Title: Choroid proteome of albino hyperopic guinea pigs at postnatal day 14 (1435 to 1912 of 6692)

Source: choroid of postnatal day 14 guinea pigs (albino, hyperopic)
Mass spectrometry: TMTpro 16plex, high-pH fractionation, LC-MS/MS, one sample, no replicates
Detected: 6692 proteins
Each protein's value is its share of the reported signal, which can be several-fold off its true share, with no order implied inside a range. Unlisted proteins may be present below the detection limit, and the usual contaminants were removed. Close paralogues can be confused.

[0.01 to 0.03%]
Gene	Protein
ABHD14B	AB hydrolase-1 domain-containing protein
ABI1	Uncharacterized protein
Acad9	Uncharacterized protein
ACAP2	Uncharacterized protein
ACOT7	Uncharacterized protein
ACSF3	Uncharacterized protein
ACSL3	AMP-binding domain-containing protein
ACSS3	Acyl-CoA synthetase short chain family member 3
ACTL6A	Uncharacterized protein
ADAM17	ADAM metallopeptidase domain 17
ADGRE5	Uncharacterized protein
ADPRH	Uncharacterized protein
ADSL	Adenylosuccinate lyase
AFG3L2	AAA domain-containing protein
Aida	Uncharacterized protein
AIMP2	Uncharacterized protein
AIP	TPR_REGION domain-containing protein
AKR1E2	Aldo_ket_red domain-containing protein
AKT1	Non-specific serine/threonine protein kinase
ALCAM	Uncharacterized protein
ALDH16A1	Aldehyde dehydrogenase family 16 member A1
ALDH1A2	Aldedh domain-containing protein
ALDH1L1	10-formyltetrahydrofolate dehydrogenase
ALDH3B1	Aldehyde dehydrogenase
ALPL	Alkaline phosphatase
APPL2	Uncharacterized protein
ARF5	Uncharacterized protein
ARFGAP2	Arf-GAP domain-containing protein
ARFGEF1	SEC7 domain-containing protein
ARHGAP17	Uncharacterized protein
ARHGAP35	Uncharacterized protein
ARHGAP5	Uncharacterized protein
ARL8B	Uncharacterized protein
ARPC3	Actin-related protein 2/3 complex subunit 3
ARRB1	Arrestin_C domain-containing protein
ASPN	LRRNT domain-containing protein
ATG3	Autophagy-related protein 3
ATOX1	HMA domain-containing protein
ATP11A	Phospholipid-transporting ATPase
ATP13A1	Cation-transporting ATPase
ATP5PF	ATP synthase-coupling factor 6, mitochondrial
Atp5po	Uncharacterized protein
ATP6V0D1	V-type proton ATPase subunit
B3GLCT	Beta 3-glucosyltransferase
BAG6	Ubiquitin-like domain-containing protein
BCAP29	Uncharacterized protein
BDH1	Uncharacterized protein
BROX	BRO1 domain-containing protein
C11orf54	DUF1907 domain-containing protein
C8A	MACPF domain-containing protein
CA12	Alpha-carbonic anhydrase domain-containing protein
CA3	Carbonic anhydrase 3
CA4	Alpha-carbonic anhydrase domain-containing protein
CAD	Uncharacterized protein
CAPN5	Calpain catalytic domain-containing protein
CARNS1	ATP-grasp domain-containing protein
CAV1	Caveolin
CBX5	Uncharacterized protein
CC2D1B	C2 domain-containing protein
CCDC22	Uncharacterized protein
CCDC47	Uncharacterized protein
CD14	Uncharacterized protein
CD34	Uncharacterized protein
CD63	Tetraspanin
CDK5RAP3	Uncharacterized protein
CDS2	Phosphatidate cytidylyltransferase
CENPV	GFA domain-containing protein
CHMP2A	Uncharacterized protein
CIAPIN1	Anamorsin
Clasp2	Uncharacterized protein
CLIC2	Chloride intracellular channel protein
CMBL	DLH domain-containing protein
CNOT1	Uncharacterized protein
Cnpy2	Saposin B-type domain-containing protein
CNRIP1	Uncharacterized protein
COASY	CTP_transf_like domain-containing protein
COBLL1	Cordon-bleu WH2 repeat protein like 1
COII	Cytochrome c oxidase subunit 2
COL4A3BP	Collagen type IV alpha 3 binding protein
COLGALT1	Uncharacterized protein
COPS7A	PCI domain-containing protein
Coro7	Coronin
COX6B1	Cytochrome c oxidase subunit
CPPED1	Metallophos domain-containing protein
CPSF6	RRM domain-containing protein
CRELD2	Uncharacterized protein
CROCC	Uncharacterized protein
CRTAP	Uncharacterized protein
Cryaa	AlphaA-crystallin
CSK	Tyrosine-protein kinase
Csnk2a1	Protein kinase domain-containing protein
CSTF2	RRM domain-containing protein
CSTF3	Suf domain-containing protein
CTPS1	CTP synthase
CTSK	Uncharacterized protein
CTSV	Uncharacterized protein
CTSZ	Pept_C1 domain-containing protein
CUL4A	CULLIN_2 domain-containing protein
CUL4B	CULLIN_2 domain-containing protein
CYP1B1	Uncharacterized protein
CYP20A1	Uncharacterized protein
CYP27A1	Uncharacterized protein
Dab2	PID domain-containing protein
DDI2	DNA damage inducible 1 homolog 2
Dhrs7	Uncharacterized protein
DKC1	PUA domain-containing protein
DNAJA1	Uncharacterized protein
DNAJB1	J domain-containing protein
DNAJC5	J domain-containing protein
DPEP1	Dipeptidase
DRG1	OBG-type G domain-containing protein
DYNLL1	Dynein light chain
ECI1	Uncharacterized protein
EFNB1	Ephrin RBD domain-containing protein
EGFLAM	Uncharacterized protein
EIF2A	Eukaryotic translation initiation factor 2A
EIF3D	Eukaryotic translation initiation factor 3 subunit D
EIF3F	MPN domain-containing protein
EIF3H	Eukaryotic translation initiation factor 3 subunit H
EIF3M	Eukaryotic translation initiation factor 3 subunit M
Eif4e	Uncharacterized protein
EIF4G3	Uncharacterized protein
EIF4H	RRM domain-containing protein
ELOB	Ubiquitin-like domain-containing protein
EML3	WD_REPEATS_REGION domain-containing protein
EML4	Uncharacterized protein
ENAH	WH1 domain-containing protein
ENO2	Uncharacterized protein
ENO3	Uncharacterized protein
ENPP2	Ectonucleotide pyrophosphatase/phosphodiesterase 2
ENSA	Uncharacterized protein
EPN2	ENTH domain-containing protein
ERLEC1	Uncharacterized protein
ERLIN1	PHB domain-containing protein
ERLIN2	PHB domain-containing protein
ERMP1	Peptidase_M28 domain-containing protein
ERO1A	Uncharacterized protein
ETFA	ETF domain-containing protein
EXOC5	Uncharacterized protein
EXOC8	PH domain-containing protein
FABP3	FABP domain-containing protein
FAHD2A	FAA_hydrolase domain-containing protein
FAM111A	Uncharacterized protein
FAM114A2	Uncharacterized protein
FAM49B	CYFIP related Rac1 interactor B
FBL	Uncharacterized protein
FGD4	Uncharacterized protein
FKBP9	Peptidylprolyl isomerase
FNBP1	Formin binding protein 1
FNDC3A	Uncharacterized protein
FYCO1	Uncharacterized protein
GAK	Uncharacterized protein
GBA	Glucosylceramidase
GBF1	SEC7 domain-containing protein
GIT1	Uncharacterized protein
GLNG	Myoglobin
GLO1	Lactoylglutathione lyase
Gnat1	Alpha-transducin
GNG12	Guanine nucleotide-binding protein subunit gamma
GNPDA1	Glucosamine-6-phosphate isomerase
GNPDA2	Glucosamine-6-phosphate isomerase
GNS	N-acetylglucosamine-6-sulfatase
Golga2	Uncharacterized protein
GPHN	Molybdopterin molybdenumtransferase
GPS1	PCI domain-containing protein
GRIPAP1	Uncharacterized protein
GUSB	Beta-glucuronidase
H0W7A0	NTR domain-containing protein
HACD3	Very-long-chain (3R)-3-hydroxyacyl-CoA dehydratase
HAGH	Lactamase_B domain-containing protein
HBS1L	HBS1 like translational GTPase
HDHD2	Uncharacterized protein
Hexa	Beta-hexosaminidase
HIBADH	3-hydroxyisobutyrate dehydrogenase
HINT2	HIT domain-containing protein
HMBS	Uncharacterized protein
HMGN1	Uncharacterized protein
Hnrnpa1	RRM domain-containing protein
HNRNPDL	Heterogeneous nuclear ribonucleoprotein D like
HNRNPH3	Uncharacterized protein
HOOK3	Calponin-homology (CH) domain-containing protein
HSD17B12	Uncharacterized protein
IDE	Uncharacterized protein
IDH3G	Isocitrate dehydrogenase
IDUA	Uncharacterized protein
IGFBP3	Uncharacterized protein
IK	Uncharacterized protein
IKBIP	Uncharacterized protein
IKBKB	Uncharacterized protein
INA	IF rod domain-containing protein
ISOC1	Isochorismatase domain-containing protein
ITGB2	Integrin beta
JAK1	Tyrosine-protein kinase
KANK4	KN motif and ankyrin repeat domains 4
KHDRBS1	KH domain-containing protein
KIF13B	Uncharacterized protein
KIF1A	Uncharacterized protein
L1CAM	Uncharacterized protein
LACTB	Uncharacterized protein
LAMP2	Uncharacterized protein
LANCL1	Uncharacterized protein
LCMT1	Leucine carboxyl methyltransferase 1
LEMD2	LEM domain-containing protein
LGALS3BP	SRCR domain-containing protein
LGMN	Uncharacterized protein
LLGL1	LLGL domain-containing protein
LNPEP	Uncharacterized protein
LOC100712949	Phospholipid scramblase
LOC100719714	Dehydrogenase/reductase SDR family member 4
LOC100720960	AA_TRNA_LIGASE_II_ALA domain-containing protein
LOC100722727	NIPSNAP domain-containing protein
LOC100728329	Galectin
LOC100728497	ZnF_CDGSH domain-containing protein
LOC100732227	RNA-binding protein Luc7-like
LRAT	LRAT domain-containing protein
Lrrc57	Uncharacterized protein
LYN	Tyrosine-protein kinase
MAGOH	Uncharacterized protein
MANBA	Uncharacterized protein
MAP2K1	Protein kinase domain-containing protein
MAP2K3	Protein kinase domain-containing protein
MAP2K4	Protein kinase domain-containing protein
MAP3K20	Protein kinase domain-containing protein
MCCC2	Uncharacterized protein
MCTS1	Malignant T-cell-amplified sequence
ME2	Malic enzyme
METTL16	U6 small nuclear RNA (adenine-(43)-N(6))-methyltransferase
METTL7A	Methyltransferase like 7A
Mia2	Uncharacterized protein
MIA3	SH3 domain-containing protein
MMP2	Uncharacterized protein
MPI	Mannose-6-phosphate isomerase
MSRA	PMSR domain-containing protein
MTDH	Uncharacterized protein
MYBPC1	Uncharacterized protein
MYL3	Uncharacterized protein
NAP1L4	Uncharacterized protein
NAPG	Uncharacterized protein
NAXD	ATP-dependent (S)-NAD(P)H-hydrate dehydratase
NAXE	NAD(P)H-hydrate epimerase
NCAM2	Uncharacterized protein
NCBP1	Nuclear cap binding protein subunit 1
NCLN	Peptidase_M28 domain-containing protein
NDRG1	Uncharacterized protein
NDUFA9	Epimerase domain-containing protein
NDUFB10	Uncharacterized protein
NDUFS2	Complex1_49kDa domain-containing protein
NDUFS6	NADH dehydrogenase [ubiquinone] iron-sulfur protein 6, mitochondrial
NDUFV2	Uncharacterized protein
NEDD8	Ubiquitin-like domain-containing protein
NF1	Neurofibromin 1
NFASC	Uncharacterized protein
NIPSNAP2	NIPSNAP domain-containing protein
NIT1	CN hydrolase domain-containing protein
NOLC1	LisH domain-containing protein
NOS1	Uncharacterized protein
Nos3	Nitric oxide synthase
NPTN	Uncharacterized protein
NQO2	Flavodoxin_2 domain-containing protein
NRDC	Uncharacterized protein
NSUN2	SAM_MT_RSMB_NOP domain-containing protein
NT5C3A	5'-nucleotidase
NUCB2	Uncharacterized protein
NUDCD1	CS domain-containing protein
NUDCD3	CS domain-containing protein
NUDT21	Nudix hydrolase domain-containing protein
NUDT5	Nudix hydrolase domain-containing protein
NUP155	Uncharacterized protein
NUP160	Uncharacterized protein
Nup214	Uncharacterized protein
NUTF2	NTF2 domain-containing protein
OGN	Uncharacterized protein
OS9	PRKCSH domain-containing protein
OSBPL1A	Oxysterol-binding protein
OSTF1	Uncharacterized protein
OXSR1	Protein kinase domain-containing protein
P3H3	Fe2OG dioxygenase domain-containing protein
PABPC4	Polyadenylate-binding protein
Papss1	Uncharacterized protein
PCCB	Uncharacterized protein
PDAP1	PP28 domain-containing protein
PDC	Phosducin domain-containing protein
PDCD5	Uncharacterized protein
PGAM5	Uncharacterized protein
PGLYRP2	Uncharacterized protein
PGRMC1	Cytochrome b5 heme-binding domain-containing protein
PGRMC2	Cytochrome b5 heme-binding domain-containing protein
PHGDH	D-3-phosphoglycerate dehydrogenase
PIP4K2B	PIPK domain-containing protein
PITRM1	M16C_associated domain-containing protein
PLCB1	1-phosphatidylinositol 4,5-bisphosphate phosphodiesterase
PLCG1	1-phosphatidylinositol 4,5-bisphosphate phosphodiesterase gamma
PLCL1	Phosphoinositide phospholipase C
PLEKHO2	PH domain-containing protein
PLPBP	Pyridoxal phosphate homeostasis protein
PLXNA1	Sema domain-containing protein
PMEL	PKD domain-containing protein
PNN	Uncharacterized protein
PPFIA1	Uncharacterized protein
PPFIBP2	Uncharacterized protein
PPM1G	PPM-type phosphatase domain-containing protein
PPP1R12B	PRKG1_interact domain-containing protein
PPP1R9B	PDZ domain-containing protein
PPP2R5A	Serine/threonine-protein phosphatase 2A 56 kDa regulatory subunit
PPP2R5D	Serine/threonine-protein phosphatase 2A 56 kDa regulatory subunit
PPP6R3	Protein phosphatase 6 regulatory subunit 3
PRDX4	Thioredoxin domain-containing protein
PREB	WD_REPEATS_REGION domain-containing protein
PRKCA	Protein kinase C
PRKCD	Protein kinase C delta type
PRKCQ	Protein kinase C
PRPF40A	Uncharacterized protein
PRPF4B	Protein kinase domain-containing protein
PRPSAP2	Pribosyltran_N domain-containing protein
PRRC1	NTPase_I-T domain-containing protein
Psma2	Proteasome subunit alpha type
PSMB4	Proteasome subunit beta
PSMB8	Proteasome subunit beta
PSMD13	PCI domain-containing protein
PSMD4	VWFA domain-containing protein
PTER	Uncharacterized protein
PTGFRN	Uncharacterized protein
Ptgr2	Uncharacterized protein
PTN	Uncharacterized protein
PTPN6	Tyrosine-protein phosphatase non-receptor type
PTPRC	Uncharacterized protein
PTPRS	Uncharacterized protein
PUDP	Uncharacterized protein
PYGM	Alpha-1,4 glucan phosphorylase
Q91XW3	Beta A1-crystallin
Q9EQQ1	Beta-2-microglobulin
QDPR	Uncharacterized protein
RAB12	Uncharacterized protein
RAB27A	Uncharacterized protein
RAB34	Uncharacterized protein
RAB35	RAB35, member RAS oncogene family
RAB38	Uncharacterized protein
RAB3GAP2	Uncharacterized protein
RABGGTA	RabGGT_insert domain-containing protein
RAD23A	Uncharacterized protein
RALB	Uncharacterized protein
RANGAP1	RanGAP1_C domain-containing protein
RASIP1	Uncharacterized protein
RBM12	Uncharacterized protein
RBM39	RNA binding motif protein 39
RBM4B	Uncharacterized protein
RCN2	Uncharacterized protein
RCN3	Uncharacterized protein
RCSD1	CAP-ZIP_m domain-containing protein
RCVRN	Uncharacterized protein
RDH11	Uncharacterized protein
RELA	RHD domain-containing protein
RFTN1	Uncharacterized protein
RGR	G_PROTEIN_RECEP_F1_2 domain-containing protein
RHEB	Uncharacterized protein
Rho	Rhodopsin
RNMT	mRNA cap guanine-N7 methyltransferase
RPA1	Replication protein A subunit
Rpl10	Ribosomal_L16 domain-containing protein
RPL11	Uncharacterized protein
Rpl14	Ribosomal_L14e domain-containing protein
RPL23A	Ribosomal_L23eN domain-containing protein
Rpl27a	Ribosomal_L18e/L15P domain-containing protein
Rpl28	Ribosomal_L28e domain-containing protein
RPL29	60S ribosomal protein L29
Rpl37a	Uncharacterized protein
Rplp0	60S acidic ribosomal protein P0
RPS12	40S ribosomal protein S12
RPS17	Uncharacterized protein
RPS18	Uncharacterized protein
Rps20	Ribosomal_S10 domain-containing protein
RPS21	40S ribosomal protein S21
RPS26	40S ribosomal protein S26
Rps7	40S ribosomal protein S7
RRAGC	Uncharacterized protein
RRAS2	Uncharacterized protein
RUFY1	Uncharacterized protein
S100A9	Protein S100
SARM1	Uncharacterized protein
SART1	Uncharacterized protein
SBF1	Uncharacterized protein
SCARB2	Uncharacterized protein
SCG2	Secretogranin II
SCRIB	Uncharacterized protein
SDC2	Syndecan
SEC22B	Uncharacterized protein
SEC63	SEC63 homolog, protein translocation regulator
SEPT6	Septin-type G domain-containing protein
SERPINB8	SERPIN domain-containing protein
Serpinf1	SERPIN domain-containing protein
SERPING1	SERPIN domain-containing protein
SFXN3	Sidoreflexin
SGTA	TPR_REGION domain-containing protein
SH3PXD2B	Uncharacterized protein
SLC16A8	Uncharacterized protein
SLC25A1	Uncharacterized protein
Slc25a10	Uncharacterized protein
SLC25A4	Uncharacterized protein
SLC44A1	Solute carrier family 44 member 1
SMARCE1	HMG box domain-containing protein
Sms	PABS domain-containing protein
SNCG	Gamma-synuclein
SNRPA	Uncharacterized protein
SNRPA1	LRRcap domain-containing protein
Sod2	Superoxide dismutase
SOD3	Superoxide dismutase
SORBS3	Uncharacterized protein
SPCS2	Uncharacterized protein
SPR	Uncharacterized protein
SPTLC1	Aminotran_1_2 domain-containing protein
Sqor	Uncharacterized protein
SRC	Tyrosine-protein kinase
SRP54	Signal recognition particle 54 kDa protein
SRPRA	SRP54 domain-containing protein
SRSF3	RRM domain-containing protein
SSRP1	FACT complex subunit SSRP1
STAG1	SCD domain-containing protein
STAM	Uncharacterized protein
STAU1	Uncharacterized protein
STIM1	SAM domain-containing protein
STK24	Protein kinase domain-containing protein
STK3	Serine/threonine kinase 3
STK38	Non-specific serine/threonine protein kinase
STMN1	Stathmin
STRA6	Uncharacterized protein
STRAP	WD_REPEATS_REGION domain-containing protein
STRN3	WD_REPEATS_REGION domain-containing protein
STXBP2	Uncharacterized protein
SUB1	PC4 domain-containing protein
SUN1	SUN domain-containing protein
SUPT6H	Transcription elongation factor spt6
SYNM	IF rod domain-containing protein
TACC1	TACC_C domain-containing protein
TBCA	Tubulin-specific chaperone A
TBL1XR1	Uncharacterized protein
TBL2	WD_REPEATS_REGION domain-containing protein
TCOF1	LisH domain-containing protein
TECR	S5A_REDUCTASE domain-containing protein
TGFBR3	ZP domain-containing protein
TH	BH4_AAA_HYDROXYL_2 domain-containing protein
THBS4	Uncharacterized protein
TIMM44	Mitochondrial import inner membrane translocase subunit TIM44
TIMM50	Mitochondrial import inner membrane translocase subunit TIM50
TM9SF3	Transmembrane 9 superfamily member
TMED4	GOLD domain-containing protein
Tmed7	GOLD domain-containing protein
TMEM43	Uncharacterized protein
TMX3	Thioredoxin domain-containing protein
TNKS1BP1	Tankyrase_bdg_C domain-containing protein
Tnxb	Tenascin XB
TOM1	Uncharacterized protein
TOM1L2	Uncharacterized protein
Tpd52l2	Uncharacterized protein
TRIM3	Uncharacterized protein
TSPAN14	Tetraspanin
TST	Sulfurtransferase
TTC37	Superkiller complex protein 3
TTLL12	Uncharacterized protein
TXLNA	Uncharacterized protein
UBAP2L	UBA domain-containing protein
UBFD1	Ubiquitin-like domain-containing protein
UCHL1	Ubiquitin carboxyl-terminal hydrolase
Uchl3	Ubiquitin carboxyl-terminal hydrolase
UQCRFS1	Cytochrome b-c1 complex subunit Rieske, mitochondrial
USP15	Ubiquitin carboxyl-terminal hydrolase
USP4	Ubiquitin carboxyl-terminal hydrolase
VASP	WH1 domain-containing protein
VPS11	Vacuolar protein sorting-associated protein 11 homolog
VPS18	Pep3_Vps18 domain-containing protein
VPS35L	Uncharacterized protein
VPS45	Uncharacterized protein
WASL	Uncharacterized protein
WDR5	WD_REPEATS_REGION domain-containing protein
WNK1	WNK lysine deficient protein kinase 1
ZC3H15	Uncharacterized protein
ZNF512	Uncharacterized protein
ZPR1	Uncharacterized protein
ZRANB2	Zinc finger Ran-binding domain-containing protein 2